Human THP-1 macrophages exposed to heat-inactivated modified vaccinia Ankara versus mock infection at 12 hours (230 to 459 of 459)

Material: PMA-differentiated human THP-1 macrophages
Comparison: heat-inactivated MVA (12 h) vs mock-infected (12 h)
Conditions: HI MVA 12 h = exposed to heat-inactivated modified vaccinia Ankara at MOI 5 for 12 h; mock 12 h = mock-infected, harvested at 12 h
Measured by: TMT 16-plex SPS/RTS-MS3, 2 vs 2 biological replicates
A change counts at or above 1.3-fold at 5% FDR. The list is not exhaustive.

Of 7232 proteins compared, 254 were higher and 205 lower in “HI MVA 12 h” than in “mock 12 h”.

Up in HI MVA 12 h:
IFI16 – Gamma-interferon-inducible protein 16 [2.2-fold]
CD40 – Tumor necrosis factor receptor superfamily member 5 [2.2-fold]
PHACTR4 – Phosphatase and actin regulator 4 [2.2-fold]
IL4I1 – L-amino-acid oxidase [2.1-fold]
RNF213 – E3 ubiquitin-protein ligase RNF213 [2.1-fold]
SP140L – Nuclear body protein SP140-like protein [2.1-fold]
SAMD9 – Sterile alpha motif domain-containing protein 9 [2.1-fold]
HERC6 – Probable E3 ubiquitin-protein ligase HERC6 [2.1-fold]
APOBEC3G – DNA dC->dU-editing enzyme APOBEC-3G [2.1-fold]
SCLT1 – Sodium channel and clathrin linker 1 [2.1-fold]
PARP12 – Protein mono-ADP-ribosyltransferase PARP12 [2-fold]
TRAFD1 – TRAF-type zinc finger domain-containing protein 1 [2-fold]
ETV3 – ETS translocation variant 3 [2-fold]
PML – Protein PML [2-fold]
SERPING1 – Plasma protease C1 inhibitor [2-fold]
CCN1 – CCN family member 1 [2-fold]
ZFP36 – mRNA decay activator protein ZFP36 [1.9-fold]
TAP1 – Antigen peptide transporter 1 [1.9-fold]
PSMB9 – Proteasome subunit beta type-9 [1.9-fold]
MEFV – Pyrin [1.9-fold]
SP100 – Nuclear autoantigen Sp-100 [1.9-fold]
ZNFX1 – NFX1-type zinc finger-containing protein 1 [1.9-fold]
HABP2 – Factor VII-activating protease [1.9-fold]
CTSG – Cathepsin G [1.9-fold]
TRAF3IP2 – E3 ubiquitin ligase TRAF3IP2 [1.9-fold]
HAL – Histidine ammonia-lyase [1.8-fold]
RNF149 – E3 ubiquitin-protein ligase RNF149 [1.8-fold]
MLKL – Mixed lineage kinase domain-like protein [1.8-fold]
RUBCN – Run domain Beclin-1-interacting and cysteine-rich domain-containing protein [1.8-fold]
THBS4 – Thrombospondin-4 [1.8-fold]
TRAF1 – TNF receptor-associated factor 1 [1.8-fold]
SLPI – Antileukoproteinase [1.8-fold]
PROS1 – Vitamin K-dependent protein S [1.8-fold]
LYSMD2 – LysM and putative peptidoglycan-binding domain-containing protein 2 [1.8-fold]
HELB – DNA helicase B [1.8-fold]
ARL5B – ADP-ribosylation factor-like protein 5B [1.8-fold]
GTF2B – Transcription initiation factor IIB [1.8-fold]
TOR1B – Torsin-1B [1.8-fold]
FBLN1 – Fibulin-1 [1.8-fold]
LMBRD2 – G-protein coupled receptor-associated protein LMBRD2 [1.8-fold]
XRN1 – 5'-3' exoribonuclease 1 [1.8-fold]
TIMP2 – Metalloproteinase inhibitor 2 [1.8-fold]
ZFP36L2 – mRNA decay activator protein ZFP36L2 [1.8-fold]
DDX60L – Probable ATP-dependent RNA helicase DDX60-like [1.8-fold]
PARP10 – Protein mono-ADP-ribosyltransferase PARP10 [1.8-fold]
SLFN5 – Schlafen family member 5 [1.8-fold]
TRIM44 – Tripartite motif-containing protein 44 [1.8-fold]
OPG063 – Poly(A) polymerase catalytic subunit from Vaccinia virus [1.7-fold]
TREX1 – Three-prime repair exonuclease 1 [1.7-fold]
STAT1 – Signal transducer and activator of transcription 1-alpha/beta [1.7-fold]
TRIM38 – E3 ubiquitin-protein ligase TRIM38 [1.7-fold]
TMEM62 – Transmembrane protein 62 [1.7-fold]
ZC3HAV1 – Zinc finger CCCH-type antiviral protein 1 [1.7-fold]
MYD88 – Myeloid differentiation primary response protein MyD88 [1.7-fold]
LYSMD1 – LysM and putative peptidoglycan-binding domain-containing protein 1 [1.7-fold]
CMTR1 – Cap-specific mRNA (nucleoside-2'-O-)-methyltransferase 1 [1.7-fold]
IGF2 – Insulin-like growth factor 2 [1.7-fold]
PTGER4 – Prostaglandin E2 receptor EP4 subtype [1.7-fold]
OPG046 – Deoxyuridine 5'-triphosphate nucleotidohydrolase from Vaccinia virus [1.7-fold]
H1-4 – Histone H1.4 [1.7-fold]
PNPT1 – Polyribonucleotide nucleotidyltransferase 1, mitochondrial [1.7-fold]
TRIM26 – Tripartite motif-containing protein 26 [1.6-fold]
WARS1 – Tryptophan--tRNA ligase, cytoplasmic [1.6-fold]
DNAH11 – Dynein axonemal heavy chain 11 [1.6-fold]
FAM111A – Serine protease FAM111A [1.6-fold]
BAZ1A – Bromodomain adjacent to zinc finger domain protein 1A [1.6-fold]
CNP – 2',3'-cyclic-nucleotide 3'-phosphodiesterase [1.6-fold]
IRF2 – Interferon regulatory factor 2 [1.6-fold]
GCA – Grancalcin [1.6-fold]
IFI35 – Interferon-induced 35 kDa protein [1.6-fold]
LCP2 – Lymphocyte cytosolic protein 2 [1.6-fold]
ZNF385A – Zinc finger protein 385A [1.6-fold]
TNFAIP3 – Tumor necrosis factor alpha-induced protein 3 [1.6-fold]
RND3 – Rho-related GTP-binding protein RhoE [1.6-fold]
CASP10 – Caspase-10 [1.5-fold]
TRIM25 – E3 ubiquitin/ISG15 ligase TRIM25 [1.5-fold]
NCOA7 – Nuclear receptor coactivator 7 [1.5-fold]
ENDOD1 – Endonuclease domain-containing 1 protein [1.5-fold]
GFOD1 – Glucose-fructose oxidoreductase domain-containing protein 1 [1.5-fold]
HGFAC – Hepatocyte growth factor activator serine protease [1.5-fold]
CASP1 – Caspase-1 [1.5-fold]
TASL – TLR adapter interacting with SLC15A4 on the lysosome [1.5-fold]
CIT – Citron Rho-interacting kinase [1.5-fold]
MFN1 – Mitofusin-1 [1.5-fold]
PCGF5 – Polycomb group RING finger protein 5 [1.5-fold]
EOGT – EGF domain-specific O-linked N-acetylglucosamine transferase [1.5-fold]
ITPRIPL2 – Inositol 1,4,5-trisphosphate receptor-interacting protein-like 2 [1.5-fold]
GNB4 – Guanine nucleotide-binding protein subunit beta-4 [1.5-fold]
BCKDHA – 2-oxoisovalerate dehydrogenase subunit alpha, mitochondrial [1.5-fold]
TRIM56 – E3 ubiquitin-protein ligase TRIM56 [1.5-fold]
EEF1E1 – Eukaryotic translation elongation factor 1 epsilon-1 [1.5-fold]
CASP4 – Caspase-4 [1.5-fold]
SPRYD4 – SPRY domain-containing protein 4 [1.4-fold]
XIRP1 – Xin actin-binding repeat-containing protein 1 [1.4-fold]
EDEM1 – ER degradation-enhancing alpha-mannosidase-like protein 1 [1.4-fold]
TIFA – TRAF-interacting protein with FHA domain-containing protein A [1.4-fold]
OPTN – Optineurin [1.4-fold]
N4BP1 – NEDD4-binding protein 1 [1.4-fold]
GAS6 – Growth arrest-specific protein 6 [1.4-fold]
MGME1 – Mitochondrial genome maintenance exonuclease 1 [1.4-fold]
PCMTD1 – Protein-L-isoaspartate O-methyltransferase domain-containing protein 1 [1.4-fold]
NT5C3A – Cytosolic 5'-nucleotidase 3A [1.4-fold]
B3GNT2 – N-acetyllactosaminide beta-1,3-N-acetylglucosaminyltransferase 2 [1.4-fold]
TDRD7 – Tudor domain-containing protein 7 [1.4-fold]
LGALS8 – Galectin-8 [1.4-fold]
USP42 – Ubiquitin carboxyl-terminal hydrolase 42 [1.4-fold]
EXOSC9 – Exosome complex component RRP45 [1.4-fold]
SAMHD1 – Deoxynucleoside triphosphate triphosphohydrolase SAMHD1 [1.4-fold]
NMI – N-myc-interactor [1.4-fold]
PIK3AP1 – Phosphoinositide 3-kinase adapter protein 1 [1.4-fold]
RAD9A – Cell cycle checkpoint control protein RAD9A [1.4-fold]
BLZF1 – Golgin-45 [1.4-fold]
PARP8 – Protein mono-ADP-ribosyltransferase PARP8 [1.4-fold]
THEMIS2 – Protein THEMIS2 [1.4-fold]
C1GALT1 – Glycoprotein-N-acetylgalactosamine 3-beta-galactosyltransferase 1 [1.4-fold]
EDEM2 – ER degradation-enhancing alpha-mannosidase-like protein 2 [1.4-fold]
PCYOX1 – Prenylcysteine oxidase 1 [1.4-fold]
SNRPE – Small nuclear ribonucleoprotein E [1.4-fold]
BAZ2A – Bromodomain adjacent to zinc finger domain protein 2A [1.4-fold]
MRPL39 – Large ribosomal subunit protein mL39 [1.3-fold]
ARL2 – ADP-ribosylation factor-like protein 2 [1.3-fold]
TRADD – Tumor necrosis factor receptor type 1-associated DEATH domain protein [1.3-fold]
BCS1L – Mitochondrial chaperone BCS1 [1.3-fold]
MTHFD2 – Bifunctional methylenetetrahydrofolate dehydrogenase/cyclohydrolase, mitochondrial [1.3-fold]
RNPC3 – RNA-binding region-containing protein 3 [1.3-fold]
ECI1 – Enoyl-CoA delta isomerase 1, mitochondrial [1.3-fold]
BLTP3A – Bridge-like lipid transfer protein family member 3A [1.3-fold]
HLA-E – HLA class I histocompatibility antigen, alpha chain E [1.3-fold]
ADAR – Double-stranded RNA-specific adenosine deaminase [1.3-fold]
ATP5F1C – ATP synthase F(1) complex subunit gamma, mitochondrial [1.3-fold]
POGLUT3 – Protein O-glucosyltransferase 3 [1.3-fold]
CASP7 – Caspase-7 [1.3-fold]
H6PD – GDH/6PGL endoplasmic bifunctional protein [1.3-fold]
RIPK2 – Receptor-interacting serine/threonine-protein kinase 2 [1.3-fold]
OGFR – Opioid growth factor receptor [1.3-fold]
PHB2 – Prohibitin-2 [1.3-fold]
PARP4 – Protein mono-ADP-ribosyltransferase PARP4 [1.3-fold]
TRIM21 – E3 ubiquitin-protein ligase TRIM21 [1.3-fold]
ARHGEF10L – Rho guanine nucleotide exchange factor 10-like protein [1.3-fold]

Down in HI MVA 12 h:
CASS4 – Cas scaffolding protein family member 4 [1.5-fold]
TSR3 – 18S rRNA aminocarboxypropyltransferase [1.5-fold]
TRIM13 – E3 ubiquitin-protein ligase TRIM13 [1.5-fold]
LDLR – Low-density lipoprotein receptor [1.5-fold]
CIB1 – Calcium and integrin-binding protein 1 [1.5-fold]
ENDOG – Endonuclease G, mitochondrial [1.5-fold]
SPRY2 – Protein sprouty homolog 2 [1.5-fold]
PHLDB1 – Pleckstrin homology-like domain family B member 1 [1.5-fold]
SPRED1 – Sprouty-related, EVH1 domain-containing protein 1 [1.5-fold]
RUNDC1 – RUN domain-containing protein 1 [1.5-fold]
RWDD2A – RWD domain-containing protein 2A [1.5-fold]
RIMS3 – Regulating synaptic membrane exocytosis protein 3 [1.5-fold]
AHDC1 – Transcription factor Gibbin [1.5-fold]
PIAS4 – E3 SUMO-protein ligase PIAS4 [1.5-fold]
DOT1L – Histone-lysine N-methyltransferase, H3 lysine-79 specific [1.4-fold]
PLA2G15 – Lysosomal phospholipase A and acyltransferase [1.4-fold]
RGS3 – Regulator of G-protein signaling 3 [1.4-fold]
ZNF706 – Zinc finger protein 706 [1.4-fold]
SPTY2D1 – Protein SPT2 homolog [1.4-fold]
BIN3 – Bridging integrator 3 [1.4-fold]
ANKRD46 – Ankyrin repeat domain-containing protein 46 [1.4-fold]
CIZ1 – Cip1-interacting zinc finger protein [1.4-fold]
PMM1 – Phosphomannomutase 1 [1.4-fold]
CRIPT – Cysteine-rich PDZ-binding protein [1.4-fold]
HDAC9 – Histone deacetylase 9 [1.4-fold]
ZBED6 – Zinc finger BED domain-containing protein 6 [1.4-fold]
PLXND1 – Plexin-D1 [1.4-fold]
CHST15 – Carbohydrate sulfotransferase 15 [1.4-fold]
BCOR – BCL-6 corepressor [1.4-fold]
DNAJC15 – DnaJ homolog subfamily C member 15 [1.4-fold]
MORF4L1 – Mortality factor 4-like protein 1 [1.4-fold]
GGA2 – ADP-ribosylation factor-binding protein GGA2 [1.4-fold]
NSA2 – Ribosome biogenesis protein NSA2 homolog [1.4-fold]
TNKS1BP1 – 182 kDa tankyrase-1-binding protein [1.4-fold]
DDX56 – Probable ATP-dependent RNA helicase DDX56 [1.4-fold]
CFAP298 – Cilia- and flagella-associated protein 298 [1.4-fold]
STX10 – Syntaxin-10 [1.4-fold]
ATF7 – Cyclic AMP-dependent transcription factor ATF-7 [1.4-fold]
SLC9A1 – Sodium/hydrogen exchanger 1 [1.4-fold]
ZER1 – Protein zer-1 homolog [1.4-fold]
TSC22D1 – TSC22 domain family protein 1 [1.4-fold]
TSPYL1 – Testis-specific Y-encoded-like protein 1 [1.4-fold]
ASAH1 – Acid ceramidase [1.4-fold]
MORF4L2 – Mortality factor 4-like protein 2 [1.4-fold]
ZBTB21 – Zinc finger and BTB domain-containing protein 21 [1.4-fold]
SUN1 – SUN domain-containing protein 1 [1.4-fold]
CDC34 – Ubiquitin-conjugating enzyme E2 R1 [1.4-fold]
SLC20A1 – Sodium-dependent phosphate transporter 1 [1.4-fold]
CLN5 – Bis(monoacylglycero)phosphate synthase CLN5 [1.4-fold]
UTP14A – U3 small nucleolar RNA-associated protein 14 homolog A [1.4-fold]
SENP6 – Sentrin-specific protease 6 [1.4-fold]
ADAM9 – Disintegrin and metalloproteinase domain-containing protein 9 [1.4-fold]
EIF1AD – Probable RNA-binding protein EIF1AD [1.4-fold]
SURF6 – Surfeit locus protein 6 [1.4-fold]
DOK3 – Docking protein 3 [1.4-fold]
LIAT1 – Protein LIAT1 [1.4-fold]
SIRT7 – NAD-dependent protein deacetylase sirtuin-7 [1.4-fold]
ENG – Endoglin [1.4-fold]
NPL – N-acetylneuraminate lyase [1.4-fold]
KIFC3 – Kinesin-like protein KIFC3 [1.4-fold]
RTF2 – Replication termination factor 2 [1.4-fold]
PER1 – Period circadian protein homolog 1 [1.3-fold]
HMCES – Abasic site processing protein HMCES [1.3-fold]
FBXO28 – F-box only protein 28 [1.3-fold]
TMEM87B – Transmembrane protein 87B [1.3-fold]
NOP53 – Ribosome biogenesis protein NOP53 [1.3-fold]
FEZ2 – Fasciculation and elongation protein zeta-2 [1.3-fold]
SPRY4 – Protein sprouty homolog 4 [1.3-fold]
ICAM5 – Intercellular adhesion molecule 5 [1.3-fold]
ZNF281 – Zinc finger protein 281 [1.3-fold]
B4GAT1 – Beta-1,4-glucuronyltransferase 1 [1.3-fold]
MKLN1 – Muskelin [1.3-fold]
ZCCHC9 – Zinc finger CCHC domain-containing protein 9 [1.3-fold]
CCPG1 – Cell cycle progression protein 1 [1.3-fold]
TFRC – Transferrin receptor protein 1 [1.3-fold]
RPF1 – Ribosome production factor 1 [1.3-fold]
FRMD4A – FERM domain-containing protein 4A [1.3-fold]
ZDHHC20 – Palmitoyltransferase ZDHHC20 [1.3-fold]
SMAD5 – Mothers against decapentaplegic homolog 5 [1.3-fold]
C5orf24 – UPF0461 protein C5orf24 [1.3-fold]
MCL1 – Induced myeloid leukemia cell differentiation protein Mcl-1 [1.3-fold]
NRP1 – Neuropilin-1 [1.3-fold]
NOSIP – Nitric oxide synthase-interacting protein [1.3-fold]
FARP2 – FERM, ARHGEF and pleckstrin domain-containing protein 2 [1.3-fold]
NUDCD3 – NudC domain-containing protein 3 [1.3-fold]
GIPC1 – PDZ domain-containing protein GIPC1 [1.3-fold]
POLDIP3 – Polymerase delta-interacting protein 3 [1.3-fold]
RNF25 – E3 ubiquitin-protein ligase RNF25 [1.3-fold]
CRY2 – Cryptochrome-2 [1.3-fold]
HSBP1 – Heat shock factor-binding protein 1 [1.3-fold]
GNL3L – Guanine nucleotide-binding protein-like 3-like protein [1.3-fold]